Aedes aegypti 5564922 – Putative prohibitins and stomatins of the pid superfamily protein

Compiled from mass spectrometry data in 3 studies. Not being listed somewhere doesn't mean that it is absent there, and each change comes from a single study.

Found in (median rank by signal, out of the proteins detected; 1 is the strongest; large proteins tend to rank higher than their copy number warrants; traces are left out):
Aag-2 cells (Aedes aegypti with Chikungunya virus) | #360 of 1300 (1 study)
embryo (Aedes aegypti with Wolbachia pipientis) | #330 of 1000 (1 study)
Aag-2 cells | #400 of 1400 (1 study)
testis (Aedes aegypti with Wolbachia pipientis) | #630 of 2400 (1 study)
adult female | #280 of 450 (1 study)